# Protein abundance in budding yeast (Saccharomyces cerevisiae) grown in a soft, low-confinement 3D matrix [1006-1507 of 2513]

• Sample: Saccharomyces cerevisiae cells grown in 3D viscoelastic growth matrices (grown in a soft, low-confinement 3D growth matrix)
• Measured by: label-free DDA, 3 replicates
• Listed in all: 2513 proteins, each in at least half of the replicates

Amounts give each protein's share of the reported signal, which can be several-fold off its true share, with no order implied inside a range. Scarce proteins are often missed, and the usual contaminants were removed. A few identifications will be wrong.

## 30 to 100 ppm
Gene,Accession,Protein name
ABP140,A6ZP79,Actin filament binding protein
AIM41,N1P3G0,Altered inheritance of mitochondria protein 41
AKR1,A6ZYL7,Palmitoyltransferase
ALG9,A6ZRM1,Mannosyltransferase
ARC18,C7GRW4,Actin-related protein 2/3 complex subunit 3
ARP4,A6ZPP3,Actin-related protein 4
ATG27,A6ZQF6,Autophagy-related protein 27
ATP18,P81450,"ATP synthase subunit J, mitochondrial"
AWRI1631_100320,B5VL08,YJL183Wp-like protein
AWRI1631_111030,B5VM39,YKL122Cp-like protein
AWRI1631_113010,B5VMM4,Methylenetetrahydrofolate dehydrogenase
AWRI1631_134140,B5VQ43,YMR276Wp-like protein
AWRI1631_143410,B5VR60,Mannosyltransferase
AWRI1631_154890,B5VSL7,DNA-directed RNA polymerase subunit
AWRI1631_160590,B5VSW9,60S ribosome subunit biogenesis protein NIP7
AWRI1631_160640,B5VSX4,S-adenosyl-L-methionine-dependent tRNA 4-demethylwyosine synthase
AWRI1631_160930,B5VSZ8,YPL173Wp-like protein
AWRI1631_163060,B5VTJ6,YPR040Wp-like protein
AWRI1631_40850,B5VFB6,YDL153Cp-like protein
AWRI1631_41280,B5VFF9,YDL110Cp-like protein
AWRI1631_42830,B5VFW0,YDR061Wp-like protein
AWRI1631_45040,B5VGG9,Signal recognition particle receptor subunit alpha homolog
AWRI1631_80590,B5VJT8,YHR013Cp-like protein
AWRI1631_81870,B5VK65,Inactive metallocarboxypeptidase ECM14
BDF1,P35817,Bromodomain-containing factor 1
BNA4,C8Z3U6,Kynurenine 3-monooxygenase
C1Q_02259,C7GPP9,YGL157W-like protein
C1Q_02529,C7GQD3,Acyl-protein thioesterase 1
C1Q_03028,C7GRN5,YGR203W-like protein
C1Q_03455,C7GST9,YBR053C-like protein
C1Q_03866,C7GTW5,YHR138C-like protein
CCR4,P31384,CCR4-Not complex 3'-5'-exoribonuclease subunit Ccr4
CEG1,A6ZU52,mRNA-capping enzyme subunit alpha
CENPK1137D_1,N1NYI1,YML131W-like protein
CENPK1137D_1018,N1P0F9,Rsc4p
CENPK1137D_1069,N1NZI3,Mitochondrial intermembrane space import and assembly protein 40
CENPK1137D_1084,N1NZJ4,Aim29p
CENPK1137D_1094,N1NZK0,Nup133p
CENPK1137D_1191,N1P170,Apurinic-apyrimidinic endonuclease 1
CENPK1137D_1252,N1P364,Mtr4p
CENPK1137D_1315,N1P8M8,Peptidyl-prolyl cis-trans isomerase
CENPK1137D_1397,N1P3L8,CTP synthase
CENPK1137D_1468,N1P1E8,Serine/threonine-protein kinase HAL5
CENPK1137D_1489,N1P0G6,Mitochondrial import inner membrane translocase subunit TIM17
CENPK1137D_1516,N1P246,Histone chaperone
CENPK1137D_1772,N1P269,General negative regulator of transcription subunit
CENPK1137D_1792,N1P295,PX domain-containing protein
CENPK1137D_1958,N1NWP9,Uncharacterized protein
CENPK1137D_1979,N1NY34,Nucleolar protein 12
CENPK1137D_2043,N1NWU1,Uncharacterized protein
CENPK1137D_2089,N1NYB5,Gyp1p
CENPK1137D_2144,N1NYG0,Iah1p
CENPK1137D_2150,N1NWM3,Uncharacterized protein
CENPK1137D_2223,N1NX57,DNA-directed RNA polymerase subunit beta
CENPK1137D_252,N1P0I9,Scj1p
CENPK1137D_2538,N1NXU2,Emw1p
CENPK1137D_2570,N1NXF9,YNL108C-like protein
CENPK1137D_2595,N1NXI0,Actin cytoskeleton-regulatory complex protein END3
CENPK1137D_3091,N1P3Q7,Serine/threonine-protein phosphatase
CENPK1137D_3153,N1P9X9,Crh-like protein
CENPK1137D_3166,N1P3Y2,GST C-terminal domain-containing protein
CENPK1137D_3174,N1P4A4,phosphoserine phosphatase
CENPK1137D_3197,N1P2L0,Nas6p
CENPK1137D_3228,N1P9Z4,Apl6p
CENPK1137D_3273,N1PA03,Protein phosphatase PP2A regulatory subunit B
CENPK1137D_3367,N1P361,"DnaJ homolog 1, mitochondrial"
CENPK1137D_3375,N1P6Q8,Structural maintenance of chromosomes protein
CENPK1137D_3400,N1P6T1,Inhibitor of glycogen debranching 1
CENPK1137D_3454,N1P546,Small ribosomal subunit protein bS18m
CENPK1137D_349,N1NXT9,ubiquitinyl hydrolase 1
CENPK1137D_3505,N1P720,Phosphoacetylglucosamine mutase
CENPK1137D_3518,N1PA52,Nup157p
CENPK1137D_3535,N1P748,non-specific serine/threonine protein kinase
CENPK1137D_356,N1NZ84,Glc8p
CENPK1137D_3634,N1P5L4,Orotidine 5'-phosphate decarboxylase
CENPK1137D_3675,N1P7I2,Isc1p
CENPK1137D_3703,N1PA89,Ubiquitin carboxyl-terminal hydrolase
CENPK1137D_3708,N1PA90,Nuclear pore complex protein
CENPK1137D_3756,N1P5S4,Endoplasmic reticulum transmembrane protein
CENPK1137D_3849,N1P6D9,Reg1p
CENPK1137D_3857,N1P4J6,3-hydroxyisobutyryl-CoA hydrolase
CENPK1137D_3919,N1P6K2,DNA mismatch repair protein
CENPK1137D_4163,N1PAI1,Msn5p
CENPK1137D_4183,N1PAI5,Gga1p
CENPK1137D_4191,N1P717,Esf1p
CENPK1137D_4282,N1P5N7,HECT-type E3 ubiquitin transferase
CENPK1137D_4353,N1PAL9,S-(hydroxymethyl)glutathione dehydrogenase
CENPK1137D_4359,N1P7T0,Cab1p
CENPK1137D_4431,N1P7Q3,Trx3p
CENPK1137D_444,N1NY19,Serine hydroxymethyltransferase
CENPK1137D_4506,N1P7U4,KRR1 small subunit processome component
CENPK1137D_4559,N1P873,Mnn2p
CENPK1137D_4603,N1PAR9,Akl1p
CENPK1137D_4781,N1P8H6,Mcx1p
CENPK1137D_4996,N1P8Y2,Swh1p
CENPK1137D_5050,N1P967,thioredoxin-dependent peroxiredoxin
CENPK1137D_5169,N1P0X9,U3 small nucleolar RNA-associated protein 25
CENPK1137D_5195,N1P9C9,Actin-related protein 2/3 complex subunit 5
CENPK1137D_5208,N1P237,Golgi SNAP receptor complex member 1
CENPK1137D_5260,N1P9F2,Protein BZZ1
CENPK1137D_5393,N1P2P6,THIF-type NAD/FAD binding fold domain-containing protein
CENPK1137D_623,N1NZG9,non-specific serine/threonine protein kinase
CENPK1137D_730,N1P786,Uncharacterized protein
CENPK1137D_769,N1NYS9,RNA helicase
CENPK1137D_790,N1P7E5,dihydroorotase
CENPK1137D_791,N1P080,Rpn13p
COQ1,P18900,"Hexaprenyl pyrophosphate synthase, mitochondrial"
COQ6,N1P9Z3,"Ubiquinone biosynthesis monooxygenase COQ6, mitochondrial"
COX13,P32799,"Cytochrome c oxidase subunit 13, mitochondrial"
COX2,A0A088AYU3,Cytochrome c oxidase subunit 2
COX20,A6ZYI4,"Cytochrome c oxidase assembly protein COX20, mitochondrial"
CSE1,A6ZTV2,Chromosome segregation-related protein
DBP6,A6ZSB3,ATP-dependent RNA helicase DBP6
DBP9,A7A1G0,ATP-dependent RNA helicase DBP9
DCP2,C7GKC7,Protein PSU1
DDP1,C7GN61,Ddp1p
DID2,P69771,Vacuolar protein-sorting-associated protein 46
DIM1,A6ZVZ0,rRNA adenine N(6)-methyltransferase
E9PAB2,E9PAB2,Ribosome assembly protein 1
EC1118_1D0_3334g,C8Z502,Golgi apparatus membrane protein TVP23
EC1118_1D0_3983g,C8Z557,Dop1p
EC1118_1D22_0419g,C8Z6Q6,Nop6p
EC1118_1E8_2619g,C8Z7E3,Ribosome biogenesis protein NSA2 homolog
EC1118_1F14_0518g,C8Z7Q3,alanine--glyoxylate transaminase
EC1118_1F14_1387g,C8Z7X3,Rsc8p
EC1118_1G1_2630g,C8Z8L1,L30
EC1118_1G1_4940g,C8Z965,EC1118_1G1_4940p
EC1118_1G1_6040g,C8Z9F8,EC1118_1G1_6040p
EC1118_1G1_6172g,C8Z9H0,EC1118_1G1_6172p
EC1118_1H21_0606g,C8ZA66,Osh7p
EC1118_1I12_0001g,C8ZAU5,EC1118_1I12_0001p
EC1118_1I12_1607g,C8ZAL2,F-actin-capping protein subunit beta
EC1118_1I12_2520g,C8ZAT8,Irc24p
EC1118_1J19_0166g,C8ZBL9,GPN-loop GTPase
EC1118_1J19_0980g,C8ZBU2,EC1118_1J19_0980p
EC1118_1K5_1596g,C8ZC91,Rrp14p
EC1118_1K5_1893g,C8ZCB5,Nup120p
EC1118_1L7_0980g,C8ZDL3,Ssp120p
EC1118_1M3_1695g,C8ZEL7,Hxt2p
EC1118_1M3_3631g,C8ZF36,Pai3p
EC1118_1M3_5171g,C8ZFH0,Mitochondrial escape protein 2
EC1118_1N18_0034g,C8ZFJ7,Histone deacetylase
EC1118_1N18_0342g,C8ZFM2,Hrb1p
EC1118_1N9_2201g,C8ZG93,Small ribosomal subunit protein uS4m
EC1118_1N9_3224g,C8ZGH9,Sfb2p
EC1118_1P2_0771g,C8ZIH3,Pgc1p
EFM5,B3LIL5,Protein-lysine N-methyltransferase EFM5
ELP2,P42935,Elongator complex protein 2
ERG24,A6ZRG5,Delta(14)-sterol reductase
ERG8,C7GRD1,Phosphomevalonate kinase
ERV14,C7GRJ0,Erv14p
ERV25,C7GLD0,Erv25p
FMP10,P40098,Uncharacterized mitochondrial membrane protein FMP10
FUN30,P31380,ATP-dependent helicase FUN30
GAR1,C7GWV3,H/ACA ribonucleoprotein complex subunit
GCD2,A6ZV65,Translation initiation factor eIF2B subunit delta
GPA2,A6ZQW9,Guanine nucleotide-binding protein alpha-2 subunit
GSY1,P23337,Glycogen [starch] synthase isoform 1
HEM3,A6ZXC8,Porphobilinogen deaminase
HGH1,P48362,Protein HGH1
HSP150,B3LPW4,Cell wall mannoprotein HSP150
IMH1,A7A1J4,Vesicular transport involved protein
IML2,A6ZPP2,Inclusion body clearance protein IML2
INH1,A6ZXF0,"ATPase inhibitor, mitochondrial"
IRR1,A6ZVP2,Cohesin complex subunit
K7_07260,G2WPU0,Copper transport protein
K7_ALD2,G2WKM3,K7_Ald2p
K7_ANT1,G2WPU3,Peroxisomal adenine nucleotide transporter 1
K7_APL5,G2WNY8,AP-3 complex subunit delta
K7_APT1,G2WK30,adenine phosphoribosyltransferase
K7_CBP6,G2W9C5,K7_Cbp6p
K7_CDC42,G2WJ58,Cell division control protein 42 homolog
K7_COX7,G2WKW4,K7_Cox7p
K7_DPH5,G2WJ05,diphthine methyl ester synthase
K7_DUT1,G2W9Q5,Deoxyuridine 5'-triphosphate nucleotidohydrolase
K7_ENT2,G2WJ36,K7_Ent2p
K7_EUG1,G2WBP5,protein disulfide-isomerase
K7_FKS1,G2WJG0,"1,3-beta-glucan synthase"
K7_FMS1,G2WK71,K7_Fms1p
K7_GCN3,G2WI57,Translation initiation factor eIF2B subunit alpha
K7_GPT2,G2WI95,K7_Gpt2p
K7_GRS2,G2WPQ1,glycine--tRNA ligase
K7_HAM1,G2WH74,Inosine triphosphate pyrophosphatase
K7_HCA4,G2WGY5,ATP-dependent RNA helicase
K7_HEK2,G2W8X6,K7_Hek2p
K7_HEM1,G2WAX6,5-aminolevulinate synthase
K7_ISN1,G2WN27,IMP-specific 5'-nucleotidase 1
K7_KRE33,G2WLX4,RNA cytidine acetyltransferase
K7_KTR3,G2W9L0,K7_Ktr3p
K7_LSG1,G2WE00,K7_Lsg1p
K7_MRN1,G2WNZ9,K7_Mrn1p
K7_NHP6B,G2W997,K7_Nhp6bp
K7_NOP10,G2WFE5,H/ACA ribonucleoprotein complex subunit NOP10
K7_NUP192,G2WGX9,K7_Nup192p
K7_ORT1,G2WN05,K7_Ort1p
K7_PAM18,G2WIK2,Mitochondrial import inner membrane translocase subunit TIM14
K7_PET123,G2WN30,K7_Pet123p
K7_PHO86,G2WGQ4,K7_Pho86p
K7_POM34,G2WIL2,K7_Pom34p
K7_PPX1,G2WFS5,K7_Ppx1p
K7_PUF4,G2WE79,K7_Puf4p
K7_RET3,G2WPH0,Coatomer subunit zeta
K7_RFC1,G2WN89,Replication factor C subunit 1
K7_RFC3,G2WLH7,Replication factor C subunit 3
K7_RPE1,G2WGQ2,Ribulose-phosphate 3-epimerase
K7_RSC2,G2WJH5,K7_Rsc2p
K7_SGT1,G2WMT5,K7_Sgt1p
K7_SOL1,G2WL91,6-phosphogluconolactonase-like protein
K7_SSF1,G2WFD8,K7_Ssf1p
K7_TOM22,G2WLX5,K7_Tom22p
K7_TRM3b,G2WC50,K7_Trm3bp
K7_TRM82,G2WAR3,K7_Trm82p
K7_UTP8,G2WEL0,K7_Utp8p
K7_YKL033W-A,G2WHZ7,K7_Ykl033w-ap
K7_YKR070W,G2WI98,K7_Ykr070wp
K7_YLH47,G2WPU1,K7_Ylh47p
K7_YLR290C,G2WJB4,K7_Ylr290cp
K7_YML079W,G2WJX6,K7_Yml079wp
K7_YOR356W,G2WNL7,Electron transfer flavoprotein-ubiquinone oxidoreductase
K7_YPT6,G2WJ86,K7_Ypt6p
KEL1,C7GJY0,Kel1p
KTR1,P27810,"Alpha-1,2 mannosyltransferase KTR1"
LPT1,E9P8E9,Lysophospholipid acyltransferase
LSM4,P40070,LSM complex subunit LSM4
MDR1,C7GWW3,Mdr1p
MED16,N1P002,Mediator of RNA polymerase II transcription subunit 16
MET13,A6ZU57,Methionine requiring protein
MET3,D3UF76,Sulfate adenylyltransferase
MHP1,C7GSR2,Mhp1p
MMS2,P53152,Ubiquitin-conjugating enzyme variant MMS2
MOD5,P07884,tRNA dimethylallyltransferase
MRP1,P10662,Small ribosomal subunit protein mS43
MSD1,A6ZWE7,Mitochondrial aspartyl-tRNA synthetase
NIT3,P49954,Omega-amidase NIT3
NOG2,C7GLK4,Nucleolar GTP-binding protein 2
NOP14,A6ZXH9,U3 snoRNP protein
NPL6,C7GL35,Npl6p
NSA1,P53136,Ribosome biogenesis protein NSA1
NUC1,P08466,Mitochondrial nuclease
NUP57,A6ZUD2,Nucleoporin
OST3,A6ZNT6,Oligosaccharyl transferase glycoprotein complex 34 kDa gamma subunit
PAM1,A6ZYK3,Pp2a multicopy suppressor
PCT1,P13259,Choline-phosphate cytidylyltransferase
PDC1,C7GU46,branched-chain-2-oxoacid decarboxylase
PDE2,P06776,"3',5'-cyclic-nucleotide phosphodiesterase 2"
PDR12,C7GTZ8,Pdr12p
PDR17,P53844,Phosphatidylinositol transfer protein PDR17
PGA2,P53903,Processing of GAS1 and ALP protein 2
PNO1,A6ZNZ0,Pre-rRNA-processing protein PNO1
POL5,P39985,rDNA transcriptional regulator POL5
POS5,Q06892,"NADH kinase POS5, mitochondrial"
PPN1,C7GKP4,Endopolyphosphatase
PTC3,P34221,Protein phosphatase 2C homolog 3
PTK2,C7GME4,Ptk2p
PUS7,Q08647,Multisubstrate pseudouridine synthase 7
QCR8,P08525,"Cytochrome b-c1 complex subunit 8, mitochondrial"
QNS1,P38795,Glutamine-dependent NAD(+) synthetase
RAD27,C7GVJ8,Flap endonuclease 1
RBG1,C7GU41,Rbg1p
RBG2,A6ZUI5,Ribosome interacting GTPase
RBK1,P25332,Ribokinase
RDI1,C7GST0,Rho GDP-dissociation inhibitor
RFC2,P40348,Replication factor C subunit 2
RFC4,A6ZNB6,Replication factor C subunit 4
RIM2,A6ZLD2,Mitochondrial pyrimidine nucleotide transporter
RLP7,C7GJE1,Ribosome biogenesis protein RLP7
RNY1,A6ZWC9,Ribonuclease T2-like
RPC82,P32349,DNA-directed RNA polymerase III subunit RPC3
RPF2,P36160,Ribosome biogenesis protein RPF2
RPL15B,A6ZMI1,Ribosomal protein L15
RPN10,A6ZTA7,26S proteasome component
RPP1A,C7GJN1,Rpp1ap
RPS21B,Q3E754,Small ribosomal subunit protein eS21B
rps3,A0A0H3WKP6,Small ribosomal subunit protein uS3m
RPS9A,O13516,Small ribosomal subunit protein uS4A
RRP12,Q12754,Ribosomal RNA-processing protein 12
RRP9,Q06506,Ribosomal RNA-processing protein 9
RSC3,Q06639,Chromatin structure-remodeling complex protein RSC3
RTN2,C7GV65,Reticulon-like protein
SCRG_00139,B3LFQ9,YDR391C-like protein
SCRG_00396,B3LGF4,non-specific serine/threonine protein kinase
SCRG_00524,B3LGS4,PH domain-containing protein
SCRG_00893,B3LIA3,YGR125Wp-like protein
SCRG_00929,B3LID8,Catalase
SCRG_01095,B3LHG2,Regulator of chromosome condensation
SCRG_01228,B3LHT6,Protein RTF1
SCRG_01666,B3LJV0,Rhodanese domain-containing protein
SCRG_01878,B3LLN5,Protein PSP2
SCRG_01936,B3LLT8,RNA polymerase II transcriptional coactivator SUB1
SCRG_02070,B3LM64,MoaB/Mog domain-containing protein
SCRG_02086,B3LM80,Large ribosomal subunit protein bL28m
SCRG_02248,B3LKI0,2Fe-2S ferredoxin-type domain-containing protein
SCRG_02254,B3LKI6,Rhomboid-type serine protease 2
SCRG_02576,B3LK63,TMEM205-like domain-containing protein
SCRG_02649,B3LKD5,DNA polymerase epsilon subunit B
SCRG_02770,B3LMW1,"Alpha-1,2-mannosyltransferase"
SCRG_02830,B3LN18,Carboxypeptidase
SCRG_02877,B3LN63,Replication factor C subunit 5
SCRG_03262,B3LNY5,Nicotinamide riboside kinase
SCRG_03314,B3LP34,Large ribosomal subunit protein uL11m
SCRG_03502,B3LPU9,Transcription regulatory protein SWI3
SCRG_03780,B3LQL2,cystathionine gamma-synthase
SCRG_03795,B3LQM4,Mitochondrial genome maintenance protein MGM101
SCRG_03990,B3LR56,THIF-type NAD/FAD binding fold domain-containing protein
SCRG_04010,B3LR75,Ribosome assembly factor mrt4
SCRG_04314,B3RHN9,Elongation of fatty acids protein
SCRG_05073,B3LT57,Glutamate pyruvate transaminase
SCRG_05112,B3LT94,Choline kinase
SCRG_05391,B3LU64,RRM domain-containing protein
SCT1,P32784,Glycerol-3-phosphate O-acyltransferase 1
SCY_0830,A6ZXP2,Conserved protein
SCY_1501,A6ZQV4,Translation machinery-associated protein 20
SCY_4460,A6ZMZ4,phosphopentomutase
SCY_4626,A6ZRR5,oxaloacetate tautomerase
SCY_4679,A6ZRW8,Uncharacterized vacuolar membrane protein SCY_4679
SDH3,A6ZZI0,Succinate dehydrogenase cytochrome b
SDH5,C8ZHP4,"Succinate dehydrogenase assembly factor 2, mitochondrial"
SDO1,Q07953,Ribosome maturation protein SDO1
SDS23,A6ZUC0,Protein SDS23
SFB3,P38810,SED5-binding protein 3
SFH5,C7GPY6,Phosphatidylinositol transfer protein SFH5
SHR3,Q02774,Secretory component protein SHR3
SNO1,Q03144,Pyridoxal 5'-phosphate synthase subunit SNO1
SNQ2,C7GXY1,Snq2p
SOL2,C7GUX3,6-phosphogluconolactonase-like protein
SPB1,P25582,27S pre-rRNA (guanosine(2922)-2'-O)-methyltransferase
STF2,P16965,ATPase-stabilizing factor 15 kDa protein
TAF14,P35189,Transcription initiation factor TFIID subunit 14
TED1,P40533,Protein TED1
TFG1,C7GVV5,Transcription initiation factor IIF subunit alpha
THO1,P40040,Protein THO1
TIF4632,P39936,Eukaryotic initiation factor 4F subunit p130
TIM13,A6ZUJ3,Mitochondrial import inner membrane translocase subunit
TMA108,P40462,Protein TMA108
TMA46,Q12000,Translation machinery-associated protein 46
TOP1,C7GJV8,DNA topoisomerase I
TPK2,C7GN31,cAMP-dependent protein kinase
TRM8,A6ZXD2,tRNA (guanine-N(7)-)-methyltransferase
UBA4,A6ZT19,Adenylyltransferase and sulfurtransferase UBA4
UBP14,A6ZL02,Ubiquitin carboxyl-terminal hydrolase
UFD1,C7GXN3,Ubiquitin fusion degradation protein 1
URB1,A6ZZV1,Conserved protein
UTP15,C7GL33,Utp15p
UTP23,Q12339,rRNA-processing protein UTP23
UTP6,A6ZZ40,U3 snoRNP protein
UTR4,C7GKE1,Enolase-phosphatase E1
VIN7_0113,H0GC32,40S ribosomal protein S8
VIN7_0249,H0GCE9,ADP/ATP translocase
VIN7_0268,H0GCG7,Calmodulin
VIN7_0300,H0GCL0,Small ribosomal subunit protein uS9m
VIN7_0420,H0GCX0,Paf1p
VIN7_0518,H0GD45,MICOS complex subunit MIC10
VIN7_0714,H0GDU8,ATP-dependent RNA helicase DBP10
VIN7_0939,H0GE72,Ivy1p
VIN7_0977,H0GEA6,hydroxyacylglutathione hydrolase
VIN7_10540,H0H2H4,CDP-diacylglycerol--inositol 3-phosphatidyltransferase
VIN7_1156,H0GER5,Alkaline phosphatase
VIN7_1242,H0GFC0,Large ribosomal subunit protein uL2m
VIN7_1276,H0GEX9,Enhancer of mRNA-decapping protein 3
VIN7_1435,H0GFG0,Bem2p
VIN7_1447,H0GFH0,"CCA tRNA nucleotidyltransferase, mitochondrial"
VIN7_1477,H0GFJ7,Emp47p
VIN7_1676,H0GFT4,Chromatin-remodeling ATPase INO80
VIN7_1780,H0GGB7,Mannosyl-oligosaccharide glucosidase
VIN7_1790,H0GGC6,Kap122p
VIN7_1945,H0GGR8,Mrps35p
VIN7_1956,H0GGS8,Atf2p
VIN7_2217,H0GHG5,Lsm12p
VIN7_2262,H0GHK3,60S ribosomal export protein NMD3
VIN7_2323,H0GHR0,Pantoate--beta-alanine ligase
VIN7_2392,H0GHW8,Mam33p
VIN7_2530,H0GII3,"glucan endo-1,3-beta-D-glucosidase"
VIN7_2591,H0GIA2,Large ribosomal subunit protein bL21m
VIN7_2768,H0GIW2,CAAX prenyl protease
VIN7_2792,H0GIY4,Dolichyl-phosphate-mannose--protein mannosyltransferase
VIN7_3178,H0GJZ9,Vacuolar-sorting protein SNF7
VIN7_3349,H0GKF0,YLR225C-like protein
VIN7_3493,H0GKT3,Utp21p
VIN7_3546,H0GLL9,Rsc9p
VIN7_3578,H0GLQ1,Utp14p
VIN7_3586,H0GLQ9,cystathionine gamma-synthase
VIN7_3679,H0GLY8,Large ribosomal subunit protein mL44
VIN7_3777,H0GL47,Rrb1p
VIN7_3849,H0GLB6,Mevalonate kinase
VIN7_3931,H0GLI8,Carboxypeptidase
VIN7_4252,H0GMT8,YNR018W-like protein
VIN7_4388,H0GN61,ribose-phosphate diphosphokinase
VIN7_4392,H0GN65,Dipeptidyl peptidase 3
VIN7_4600,H0GNR0,GTP-binding nuclear protein
VIN7_4690,H0GNZ2,YOR289W-like protein
VIN7_4725,H0GP25,Snc2p
VIN7_4793,H0GP80,Kel3p
VIN7_4867,H0GPE7,Nuclear cap-binding protein subunit 2
VIN7_5127,H0GQ33,YPR118W-like protein
VIN7_5143,H0GQ49,Vps66p
VIN7_5159,H0GQ64,Kre6p
VIN7_5679,H0GRG0,Sec66p
VIN7_6582,H0GTJ6,Cytochrome b-c1 complex subunit 7
VIN7_7185,H0GUZ5,V-type proton ATPase subunit F
VIN7_7387,H0GVE8,phosphopyruvate hydratase
VIN7_7552,H0GVT4,YHR087W-like protein
VIN7_7597,H0GVX0,non-specific serine/threonine protein kinase
VIN7_8137,H0GX56,ATP synthase subunit beta
VIN7_8243,H0GXA4,Acyl carrier protein
VIN7_9046,H0GZ24,thioredoxin-dependent peroxiredoxin
VIN7_9296,H0GZL9,YMR244C-A-like protein
VMA9,A6ZTH7,V-ATPase V0 sector subunit e
VPS17,A6ZNX9,Vacuolar protein sorting-associated protein 17
VPS74,A6ZYX0,Vacuolar protein sorting-associated protein 74
YFR016C,P43597,Uncharacterized protein YFR016C
YJL068C,P40363,S-formylglutathione hydrolase
YMC2,A6ZL49,Mitochondrial carrier protein
YMR31,A7A289,Mitochondrial ribosomal small subunit component
YRB2,A6ZVL0,Ran binder protein

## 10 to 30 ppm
Gene,Accession,Protein name
AAH1,C8ZG88,Adenine deaminase
ACL4,Q03771,Assembly chaperone of RPL4
AIM18,B5VKC6,"Altered inheritance of mitochondria protein 18, mitochondrial"
AIM21,C7GJG9,Altered inheritance of mitochondria protein 21
ARG2,B3LQ40,"Amino-acid acetyltransferase, mitochondrial"
ASP3-3,C7GW79,asparaginase
AWRI1631_101950,B5VLG1,DNA-directed RNA polymerase III subunit RPC9
AWRI1631_131840,B5VPH1,YMR041Cp-like protein
AWRI1631_162140,B5VTA9,YPL051Wp-like protein
AWRI1631_162440,B5VTD9,YPL023Cp-like protein
AWRI1631_41920,B5VFM1,Phosphatidylglycerol/phosphatidylinositol transfer protein
AWRI1631_45550,B5VGM0,YDR337Wp-like protein
AWRI1631_46530,B5VGW6,Leucine carboxyl methyltransferase 1
AWRI1631_73050,B5VJ26,Mitochondrial import receptor subunit TOM20
CENPK1137D_1286,N1P1E9,Nucleolar protein 9
CENPK1137D_1409,N1P092,Small ribosomal subunit protein uS7m
CENPK1137D_1581,N1NVG6,RNA helicase
CENPK1137D_166,N1NYU1,YMR134Wp-like protein
CENPK1137D_1787,N1P288,SMP-LTD domain-containing protein
CENPK1137D_1810,N1NW43,Yar1p
CENPK1137D_2018,N1NWS9,Sin3p
CENPK1137D_3217,N1P2N3,RRM domain-containing protein
CENPK1137D_3620,N1P7C1,Anp1p
CENPK1137D_3733,N1PA95,Signal recognition particle subunit SRP14
CENPK1137D_398,N1NZ01,Serine/threonine-protein phosphatase
CENPK1137D_4007,N1P4W7,Cdc1p
CENPK1137D_4120,N1P8K6,Sur2p
CENPK1137D_4502,N1P689,Cwh43p
CENPK1137D_4792,N1P737,mRNA cap guanine-N(7) methyltransferase
CENPK1137D_5016,N1P263,Age2p
CENPK1137D_5140,N1P9A6,GTP-binding protein RHO3
CENPK1137D_5359,N1P1D0,Serine/threonine-protein kinase SCH9
CENPK1137D_5446,N1P3B6,Fsh1p
COX9,P07255,"Cytochrome c oxidase subunit 9, mitochondrial"
EC1118_1B15_3125g,D3UEP8,"DNA-directed RNA polymerases I, II, and III subunit RPABC1"
EC1118_1G1_5204g,C8Z985,Glyceraldehyde-3-phosphate dehydrogenase
EC1118_1H13_0287g,C8Z9L2,Terpene cyclase/mutase family member
EC1118_1J19_0859g,C8ZBT1,Xpt1p
EC1118_1L10_1970g,C8ZD85,Cleavage and polyadenylation specificity factor subunit 2
EC1118_1L7_0529g,C8ZDH3,Purine nucleoside phosphorylase
EC1118_1M3_0078g,C8ZE77,NADH-cytochrome b5 reductase
EC1118_1M3_1255g,C8ZEH9,Large ribosomal subunit protein uL4m
EC1118_1M3_3851g,C8ZF56,Gyl1p
EC1118_1P2_0672g,C8ZIG4,Cbp3p
EMC5,P40540,ER membrane protein complex subunit 5
FSH3,Q99369,Family of serine hydrolases 3
GAS3,C7GRD6,"1,3-beta-glucanosyltransferase"
HIS2,A7A262,Histidinol-phosphatase
K7_DFM1,G2WBE9,Derlin
K7_FCY1,G2WPN5,Cytosine deaminase
K7_MRPL9,G2WEU8,Large ribosomal subunit protein uL3m
K7_NAT2,G2WEM8,K7_Nat2p
K7_RTS1,G2WMP5,Serine/threonine-protein phosphatase 2A 56 kDa regulatory subunit
K7_TSR1,G2WCA0,K7_Tsr1p
K7_UTR1,G2WH54,K7_Utr1p
K7_VPS29,G2WF80,Vacuolar protein sorting-associated protein 29
K7_YDR051C,G2WAF6,K7_Ydr051cp
K7_YDR415C,G2WBF2,Peptide hydrolase
K7_YGL196W,G2WDR0,D-serine dehydratase
K7_YPL017C,G2WPG1,K7_Ypl017cp
MRPS17,A6ZMP9,Mitochondrial ribosomal protein
MSI1,P13712,Histone-binding protein MSI1
NUP170,C7GK55,Nup170p
NUP60,P39705,Nucleoporin NUP60
PAP1,C7GQG6,Poly(A) polymerase
PHO85,P17157,Cyclin-dependent protein kinase PHO85
PKC1,P24583,Protein kinase C-like 1
RCF1,C8ZEH4,"Respiratory supercomplex factor 1, mitochondrial"
RSA4,P25382,Ribosome assembly protein 4
SCRG_01083,B3LHF0,Glycerol uptake protein 1
SCRG_01901,B3LLQ7,Lysophospholipase
SCRG_04277,B3RHK5,Chitin biosynthesis protein CHS5
SLF1,Q12034,Protein SLF1
SSU1,A6ZWF9,Conserved protein
TAH18,A6ZWT9,NADPH-dependent diflavin oxidoreductase 1
TGL1,C7GVH6,Tgl1p
TOM71,A6ZT25,Protein translocase 71 kDa component of the outer membrane of mitochondria
UBC13,C7GVP4,E2 ubiquitin-conjugating enzyme
UTP20,P35194,U3 small nucleolar RNA-associated protein 20
VIN7_0702,H0GDT6,Serine/threonine-protein phosphatase
VIN7_2859,H0GJL3,GPI ethanolamine phosphate transferase 1
VIN7_4184,H0GMM9,Arp5p
VIN7_5049,H0GPV7,Yme1p
VIN7_5440,H0GQY0,Protein transport protein SFT2
VIN7_5463,H0GQZ7,"Isoleucine--tRNA ligase, cytoplasmic"
WHI2,A6ZNP8,Whiskey
YIM1,P28625,Protein YIM1
YLR419W,Q06698,Putative ATP-dependent RNA helicase YLR419W